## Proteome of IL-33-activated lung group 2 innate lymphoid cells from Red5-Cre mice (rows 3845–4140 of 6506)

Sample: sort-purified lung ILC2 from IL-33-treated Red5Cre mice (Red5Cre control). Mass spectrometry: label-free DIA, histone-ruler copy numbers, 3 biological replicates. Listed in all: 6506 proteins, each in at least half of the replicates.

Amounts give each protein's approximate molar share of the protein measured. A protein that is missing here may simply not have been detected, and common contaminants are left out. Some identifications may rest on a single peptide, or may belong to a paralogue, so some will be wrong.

gene name,protein name,amount (ppm),seen in
Chaf1b,Chromatin assembly factor 1 subunit B,1.8,3/3
Phf2,Lysine-specific demethylase PHF2,1.8,3/3
Il2ra,Interleukin-2 receptor subunit alpha,1.8,3/3
Senp3,Sentrin-specific protease 3,1.8,3/3
Zmynd11,Zinc finger MYND domain-containing protein 11,1.8,3/3
Krit1,Krev interaction trapped protein 1,1.8,3/3
Otulin,Ubiquitin thioesterase otulin,1.8,3/3
Slmap,Sarcolemmal membrane-associated protein,1.8,3/3
Eea1,Early endosome antigen 1,1.8,3/3
Ctdspl2,CTD small phosphatase-like protein 2,1.8,3/3
Chchd7,Coiled-coil-helix-coiled-coil-helix domain-containing protein 7,1.8,3/3
Stx11,Syntaxin-11,1.8,3/3
Gnpat,Dihydroxyacetone phosphate acyltransferase,1.8,3/3
Brms1,Breast cancer metastasis-suppressor 1 homolog,1.8,3/3
Guf1,"Translation factor Guf1, mitochondrial",1.8,3/3
Gpatch11,G patch domain-containing protein 11,1.8,3/3
Fgd3,"FYVE, RhoGEF and PH domain-containing protein 3",1.8,3/3
Natd1,Protein NATD1,1.8,3/3
Acad8,"Isobutyryl-CoA dehydrogenase, mitochondrial",1.8,3/3
Nsmce1,Non-structural maintenance of chromosomes element 1 homolog,1.8,3/3
Fbn1,Fibrillin-1,1.8,3/3
Sap130,Histone deacetylase complex subunit SAP130,1.8,3/3
Pop4,Ribonuclease P protein subunit p29,1.8,3/3
Cog6,Conserved oligomeric Golgi complex subunit 6,1.8,3/3
Ncor1,Nuclear receptor corepressor 1,1.8,3/3
Lin7c,Protein lin-7 homolog C,1.8,3/3
Gnl2,Nucleolar GTP-binding protein 2,1.8,3/3
Ublcp1,Ubiquitin-like domain-containing CTD phosphatase 1,1.8,3/3
Fsaf1,40S small subunit processome assembly factor 1,1.8,3/3
Elp5,Elongator complex protein 5,1.8,3/3
Elp6,Elongator complex protein 6,1.8,3/3
Ccdc51,Mitochondrial potassium channel,1.8,3/3
Trex1,Three-prime repair exonuclease 1,1.8,3/3
Pbxip1,Pre-B-cell leukemia transcription factor-interacting protein 1,1.8,3/3
Rad18,E3 ubiquitin-protein ligase RAD18,1.8,3/3
Fxn,"Frataxin, mitochondrial",1.8,3/3
Washc1,WASH complex subunit 1,1.8,3/3
Sh2d1a,SH2 domain-containing protein 1A,1.8,3/3
Med8,Mediator of RNA polymerase II transcription subunit 8,1.8,3/3
Hycc1,Hyccin,1.8,3/3
Stim2,Stromal interaction molecule 2,1.8,3/3
Usf2,Upstream stimulatory factor 2,1.8,3/3
Pea15,Astrocytic phosphoprotein PEA-15,1.8,3/3
Rock2,Rho-associated protein kinase 2,1.7,3/3
Ugdh,UDP-glucose 6-dehydrogenase,1.7,3/3
Nmd3,60S ribosomal export protein NMD3,1.7,3/3
Arap1,"Arf-GAP with Rho-GAP domain, ANK repeat and PH domain-containing protein 1",1.7,3/3
Ccnt1,Cyclin-T1,1.7,3/3
Agtpbp1,Cytosolic carboxypeptidase 1,1.7,3/3
Sfr1,Swi5-dependent recombination DNA repair protein 1 homolog,1.7,3/3
Vps16,Vacuolar protein sorting-associated protein 16 homolog,1.7,3/3
Slc33a1,Acetyl-coenzyme A transporter 1,1.7,3/3
Rbm6,RNA-binding motif protein 6,1.7,3/3
Caap1,Caspase activity and apoptosis inhibitor 1,1.7,3/3
Ei24,Etoposide-induced protein 2.4,1.7,3/3
Mia2,Melanoma inhibitory activity protein 2,1.7,3/3
Ncapd3,Condensin-2 complex subunit D3,1.7,3/3
Ylpm1,YLP motif-containing protein 1,1.7,3/3
TMEM229B,Transmembrane protein 229B,1.7,3/3
Dyrk1a,Dual specificity tyrosine-phosphorylation-regulated kinase 1A,1.7,3/3
Slc29a1,Equilibrative nucleoside transporter 1,1.7,3/3
Bet1l,BET1-like protein,1.7,3/3
Sp3,Transcription factor Sp3,1.7,3/3
Col6a2,Collagen alpha-2(VI) chain,1.7,3/3
Serpinf1,Pigment epithelium-derived factor,1.7,3/3
Galt,Galactose-1-phosphate uridylyltransferase,1.7,3/3
Ergic3,Endoplasmic reticulum-Golgi intermediate compartment protein 3,1.7,3/3
Ate1,Arginyl-tRNA--protein transferase 1,1.7,3/3
Noc3l,Nucleolar complex protein 3 homolog,1.7,3/3
Smn1,Survival motor neuron protein,1.7,3/3
Dennd4b,DENN domain-containing protein 4B,1.7,3/3
Ctu2,Cytoplasmic tRNA 2-thiolation protein 2,1.7,3/3
Sik3,Serine/threonine-protein kinase SIK3,1.7,3/3
Slu7,Pre-mRNA-splicing factor SLU7,1.7,3/3
Fuca2,Plasma alpha-L-fucosidase,1.7,3/3
Vps39,Vam6/Vps39-like protein,1.7,3/3
Rab28,Ras-related protein Rab-28,1.7,3/3
Ehmt2,Histone-lysine N-methyltransferase EHMT2,1.7,3/3
Ubl7,Ubiquitin-like protein 7,1.7,3/3
Irag2,"Inositol 1,4,5-triphosphate receptor associated 2",1.7,3/3
Bckdha,"2-oxoisovalerate dehydrogenase subunit alpha, mitochondrial",1.7,3/3
Rif1,Telomere-associated protein RIF1,1.7,3/3
Mtmr3,"Phosphatidylinositol-3,5-bisphosphate 3-phosphatase MTMR3",1.7,3/3
Cog5,Conserved oligomeric Golgi complex subunit 5,1.7,3/3
Ptpn9,Tyrosine-protein phosphatase non-receptor type 9,1.7,3/3
Taf4,TATA-box-binding protein-associated factor 4,1.7,3/3
Ly9,T-lymphocyte surface antigen Ly-9,1.7,3/3
S100a6,Protein S100-A6,1.7,2/3
Pdp1,"[Pyruvate dehydrogenase [acetyl-transferring]]-phosphatase 1, mitochondrial",1.7,3/3
Dtd2,D-aminoacyl-tRNA deacylase 2,1.7,3/3
Rnf31,E3 ubiquitin-protein ligase RNF31,1.7,3/3
Nol9,Polynucleotide 5'-hydroxyl-kinase NOL9,1.7,3/3
Rnaseh1,Ribonuclease H1,1.7,3/3
Lysmd2,LysM and putative peptidoglycan-binding domain-containing protein 2,1.7,3/3
Zdhhc20,Palmitoyltransferase ZDHHC20,1.7,3/3
Nol10,Nucleolar protein 10,1.7,3/3
Tnk2,Activated CDC42 kinase 1,1.7,3/3
Prcc,Papillary Renal Cell carcinoma (Translocation-associated),1.7,3/3
Fam20b,Glycosaminoglycan xylosylkinase,1.7,3/3
Actr5,Actin-related protein 5,1.7,3/3
Ube2c,Ubiquitin-conjugating enzyme E2 C,1.7,3/3
Sirt1,NAD-dependent protein deacetylase sirtuin-1,1.7,3/3
Ca2,Carbonic anhydrase 2,1.7,3/3
Hgh1,Protein HGH1 homolog,1.7,3/3
Cnot8,CCR4-NOT transcription complex subunit 8,1.7,3/3
Fut8,"Alpha-(1,6)-fucosyltransferase",1.7,3/3
Ggact,Gamma-glutamylaminecyclotransferase,1.7,3/3
Pdzd11,PDZ domain-containing protein 11,1.7,3/3
Slc7a5,Large neutral amino acids transporter small subunit 1,1.7,2/3
Sgsh,Heparan N-sulfatase,1.7,3/3
Plcl1,Inactive phospholipase C-like protein 1,1.7,3/3
Sfn,14-3-3 protein sigma,1.7,3/3
Wdr91,WD repeat-containing protein 91,1.6,3/3
Pwwp3a,PWWP domain-containing DNA repair factor 3A,1.6,3/3
Selplg,P-selectin glycoprotein ligand 1,1.6,3/3
Idnk,Probable gluconokinase,1.6,3/3
Itih4,"Inter alpha-trypsin inhibitor, heavy chain 4",1.6,3/3
Utp25,U3 small nucleolar RNA-associated protein 25 homolog,1.6,3/3
Arhgef11,Rho guanine nucleotide exchange factor (GEF) 11,1.6,2/3
Limk2,LIM domain kinase 2,1.6,3/3
Pdcd2,Programmed cell death protein 2,1.6,3/3
Cfap36,Cilia- and flagella-associated protein 36,1.6,3/3
Msmo1,Methylsterol monooxygenase 1,1.6,3/3
Mtif2,"Translation initiation factor IF-2, mitochondrial",1.6,3/3
Fbxl20,F-box/LRR-repeat protein 20,1.6,3/3
Odr4,Protein odr-4 homolog,1.6,3/3
Lsm10,U7 snRNA-associated Sm-like protein LSm10,1.6,3/3
Agpat5,1-acyl-sn-glycerol-3-phosphate acyltransferase epsilon,1.6,3/3
Ddx20,Probable ATP-dependent RNA helicase DDX20,1.6,3/3
Dhdh,"Trans-1,2-dihydrobenzene-1,2-diol dehydrogenase",1.6,3/3
Ncaph2,Condensin-2 complex subunit H2,1.6,3/3
Tjp2,Tight junction protein 2,1.6,3/3
Mtmr7,Phosphatidylinositol-3-phosphate phosphatase MTMR7,1.6,3/3
Rabgef1,Rab5 GDP/GTP exchange factor,1.6,3/3
Trim33,E3 ubiquitin-protein ligase TRIM33,1.6,3/3
Braf,Serine/threonine-protein kinase B-raf,1.6,3/3
Mettl13,eEF1A lysine and N-terminal methyltransferase,1.6,3/3
Hectd1,E3 ubiquitin-protein ligase HECTD1,1.6,3/3
Ube3c,Ubiquitin-protein ligase E3C,1.6,3/3
Rrad,GTP-binding protein RAD,1.6,3/3
Vipas39,Spermatogenesis-defective protein 39 homolog,1.6,3/3
Casp2,Caspase-2,1.6,3/3
Ints15,Integrator complex subunit 15,1.6,3/3
Tmed3,Transmembrane emp24 domain-containing protein 3,1.6,3/3
Rsbn1l,Round spermatid basic protein 1-like,1.6,3/3
Gle1,mRNA export factor GLE1,1.6,3/3
Itgb1bp1,Integrin beta-1-binding protein 1,1.6,3/3
Hook3,Protein Hook homolog 3,1.6,3/3
Wdr70,WD repeat-containing protein 70,1.6,3/3
Washc2,WASH complex subunit 2,1.6,3/3
Med19,Mediator of RNA polymerase II transcription subunit 19,1.6,3/3
Nudt4,Diphosphoinositol polyphosphate phosphohydrolase 2,1.6,3/3
Scyl1,N-terminal kinase-like protein,1.6,3/3
Naprt,Nicotinate phosphoribosyltransferase,1.6,3/3
Abhd11,sn-1-specific diacylglycerol lipase ABHD11,1.6,3/3
Scarb2,Lysosome membrane protein 2,1.6,3/3
Aamp,Angio-associated migratory protein,1.6,3/3
Cdk4,Cyclin-dependent kinase 4,1.6,3/3
Rel,Proto-oncogene c-Rel,1.6,3/3
Ccdc167,Coiled-coil domain-containing protein 167,1.6,3/3
Acp5,Tartrate-resistant acid phosphatase type 5,1.6,3/3
Pdxdc1,Pyridoxal-dependent decarboxylase domain-containing protein 1,1.6,3/3
Naa30,N-alpha-acetyltransferase 30,1.6,3/3
Cradd,Death domain-containing protein CRADD,1.6,3/3
mt-Nd3,NADH-ubiquinone oxidoreductase chain 3,1.6,3/3
Bola3,BolA-like protein 3,1.6,3/3
Jup,Junction plakoglobin,1.6,3/3
Gpn1,GPN-loop GTPase 1,1.6,3/3
Tmem126b,"Complex I assembly factor TMEM126B, mitochondrial",1.6,3/3
Cutc,Copper homeostasis protein cutC homolog,1.6,3/3
Cd2ap,CD2-associated protein,1.6,3/3
Nisch,Nischarin,1.6,3/3
Cenpq,Centromere protein Q,1.6,3/3
Ciao2b,Cytosolic iron-sulfur assembly component 2B,1.6,3/3
Paxx,Protein PAXX,1.6,3/3
Mtmr12,Myotubularin-related protein 12,1.6,3/3
Taf5,Transcription initiation factor TFIID subunit 5,1.6,3/3
Fam133b,Protein FAM133B,1.6,3/3
Tut7,Terminal uridylyltransferase 7,1.6,3/3
Dgcr8,Microprocessor complex subunit DGCR8,1.6,3/3
Dnaaf10,Dynein axonemal assembly factor 10,1.6,3/3
Hcfc2,Host cell factor 2,1.6,3/3
Naa35,"N-alpha-acetyltransferase 35, NatC auxiliary subunit",1.6,3/3
Ctc1,CST complex subunit CTC1,1.6,3/3
Bloc1s4,Biogenesis of lysosome-related organelles complex 1 subunit 4,1.6,3/3
Spg21,Maspardin,1.6,3/3
Aldh1a1,Aldehyde dehydrogenase 1A1,1.6,3/3
Afg2a,ATPase family gene 2 protein homolog A,1.6,3/3
Pik3cg,"Phosphatidylinositol 4,5-bisphosphate 3-kinase catalytic subunit gamma isoform",1.6,3/3
Gne,Bifunctional UDP-N-acetylglucosamine 2-epimerase/N-acetylmannosamine kinase,1.6,3/3
Nhsl2,NHS-like protein 2,1.6,3/3
Maob,Amine oxidase [flavin-containing] B,1.5,3/3
Cstf2t,Cleavage stimulation factor subunit 2 tau variant,1.5,3/3
Psmg4,Proteasome assembly chaperone 4,1.5,3/3
Tm9sf1,Transmembrane 9 superfamily member 1,1.5,3/3
Pdpr,"Pyruvate dehydrogenase phosphatase regulatory subunit, mitochondrial",1.5,3/3
Ascc1,Activating signal cointegrator 1 complex subunit 1,1.5,3/3
Ciao3,Cytosolic iron-sulfur assembly component 3,1.5,3/3
Sirt6,NAD-dependent protein deacylase sirtuin-6,1.5,3/3
Mrpl57,Large ribosomal subunit protein mL63,1.5,3/3
Acp6,Lysophosphatidic acid phosphatase type 6,1.5,3/3
Polr1g,DNA-directed RNA polymerase I subunit RPA34,1.5,3/3
Srpk2,SRSF protein kinase 2,1.5,3/3
Kif2c,Kinesin-like protein KIF2C,1.5,3/3
Man1a1,"Mannosyl-oligosaccharide 1,2-alpha-mannosidase IA",1.5,3/3
Ube4a,Ubiquitin conjugation factor E4 A,1.5,3/3
Frmd8,FERM domain-containing protein 8,1.5,3/3
Taf7,Transcription initiation factor TFIID subunit 7,1.5,3/3
Q8R3Y5,Uncharacterized protein C19orf47 homolog,1.5,3/3
Fam98a,Protein FAM98A,1.5,3/3
Cnst,Consortin,1.5,3/3
As3mt,Arsenite methyltransferase,1.5,3/3
Med30,Mediator of RNA polymerase II transcription subunit 30,1.5,3/3
Tbc1d10b,TBC1 domain family member 10B,1.5,3/3
Mgat5,"Alpha-1,6-mannosylglycoprotein 6-beta-N-acetylglucosaminyltransferase A",1.5,3/3
Dnajc10,DnaJ homolog subfamily C member 10,1.5,3/3
Entpd5,Ectonucleoside triphosphate diphosphohydrolase 5,1.5,3/3
Cdca8,Borealin,1.5,3/3
Sugp2,SURP and G-patch domain-containing protein 2,1.5,3/3
Pogz,Pogo transposable element with ZNF domain,1.5,3/3
Ubap2,Ubiquitin-associated protein 2,1.5,3/3
Larp4,La-related protein 4,1.5,3/3
Tdp1,Tyrosyl-DNA phosphodiesterase 1,1.5,3/3
Cxcr6,C-X-C chemokine receptor type 6,1.5,3/3
Map4k2,Mitogen-activated protein kinase kinase kinase kinase 2,1.5,3/3
Ttf2,Transcription termination factor 2,1.5,3/3
Dph1,2-(3-amino-3-carboxypropyl)histidine synthase subunit 1,1.5,3/3
Tatdn1,Deoxyribonuclease TATDN1,1.5,3/3
Timeless,Protein timeless homolog,1.5,3/3
Smc5,Structural maintenance of chromosomes protein 5,1.5,3/3
Tcirg1,V-type proton ATPase subunit a,1.5,3/3
Ppp1r21,Protein phosphatase 1 regulatory subunit 21,1.5,3/3
Hvcn1,Voltage-gated hydrogen channel 1,1.5,3/3
Mapk4,Mitogen-activated protein kinase 4,1.5,3/3
Ccnl2,Cyclin-L2,1.5,3/3
Golga3,Golgin subfamily A member 3,1.5,3/3
Cox16,"Cytochrome c oxidase assembly protein COX16 homolog, mitochondrial",1.5,3/3
Mal2,Protein MAL2,1.5,3/3
Rnasel,2-5A-dependent ribonuclease,1.5,3/3
Usp24,Ubiquitin carboxyl-terminal hydrolase 24,1.5,3/3
Pou2f1,"POU domain, class 2, transcription factor 1",1.5,3/3
Usp48,Ubiquitin carboxyl-terminal hydrolase 48,1.5,3/3
Polr3c,DNA-directed RNA polymerase III subunit RPC3,1.5,3/3
Xpo6,Exportin-6,1.5,3/3
Haus5,HAUS augmin-like complex subunit 5,1.5,3/3
Fgg,Fibrinogen gamma chain,1.5,3/3
Igkc,Immunoglobulin kappa constant,1.5,3/3
Fam98c,"Family with sequence similarity 98, member C",1.5,3/3
Nlrx1,NLR family member X1,1.5,3/3
Tfrc,Transferrin receptor protein 1,1.5,3/3
Ttc39c,Tetratricopeptide repeat protein 39C,1.5,3/3
Atxn3,Ataxin-3,1.5,3/3
Ccdc9,Coiled-coil domain-containing protein 9,1.5,3/3
Fcho2,F-BAR domain only protein 2,1.5,3/3
Rp2,Protein XRP2,1.5,3/3
Apoh,Beta-2-glycoprotein 1,1.5,3/3
Tmem9b,Transmembrane protein 9B,1.5,3/3
Ptpn23,Tyrosine-protein phosphatase non-receptor type 23,1.5,3/3
Ubr5,E3 ubiquitin-protein ligase UBR5,1.4,3/3
Hira,Protein HIRA,1.4,3/3
Arl8a,ADP-ribosylation factor-like protein 8A,1.4,3/3
Ubqln4,Ubiquilin-4,1.4,3/3
Spg7,Mitochondrial inner membrane m-AAA protease component paraplegin,1.4,3/3
Zwint,Outer kinetochore KNL1 complex subunit ZWINT,1.4,3/3
Mcl1,Induced myeloid leukemia cell differentiation protein Mcl-1 homolog,1.4,3/3
G6pc3,Glucose-6-phosphatase 3,1.4,3/3
Nop53,Ribosome biogenesis protein NOP53,1.4,3/3
Antkmt,Adenine nucleotide translocase lysine N-methyltransferase,1.4,3/3
Sema4d,Semaphorin-4D,1.4,3/3
Itga2,Integrin alpha-2,1.4,3/3
Rasa3,Ras GTPase-activating protein 3,1.4,3/3
Ythdc2,3'-5' RNA helicase YTHDC2,1.4,3/3
Rora,Nuclear receptor ROR-alpha,1.4,3/3
Cryl1,Lambda-crystallin homolog,1.4,3/3
Stx6,Syntaxin-6,1.4,3/3
Ttc4,Tetratricopeptide repeat protein 4,1.4,3/3
Itih3,Inter-alpha-trypsin inhibitor heavy chain H3,1.4,3/3
Rbm19,Probable RNA-binding protein 19,1.4,3/3
Parg,Poly(ADP-ribose) glycohydrolase,1.4,3/3
Echdc1,Ethylmalonyl-CoA decarboxylase,1.4,3/3
Tmem87a,Transmembrane protein 87A,1.4,3/3
Ncdn,Neurochondrin,1.4,3/3
Mtatp6,ATP synthase F(0) complex subunit a,1.4,3/3
Cyb5r1,NADH-cytochrome b5 reductase 1,1.4,3/3
Ercc3,General transcription and DNA repair factor IIH helicase/translocase subunit XPB,1.4,3/3
Orc5,Origin recognition complex subunit 5,1.4,3/3
Stat2,Signal transducer and activator of transcription 2,1.4,3/3
Hgs,Hepatocyte growth factor-regulated tyrosine kinase substrate,1.4,3/3
Nsmce2,E3 SUMO-protein ligase NSE2,1.4,3/3
Plcl2,Inactive phospholipase C-like protein 2,1.4,3/3
Hltf,Helicase-like transcription factor,1.4,3/3
Chmp6,Charged multivesicular body protein 6,1.4,3/3
Utp20,Small subunit processome component 20 homolog,1.4,3/3
Phf8,Histone lysine demethylase PHF8,1.4,3/3
Adck1,AarF domain-containing protein kinase 1,1.4,3/3
Isoc2b,Isochorismatase domain-containing protein 2B,1.4,3/3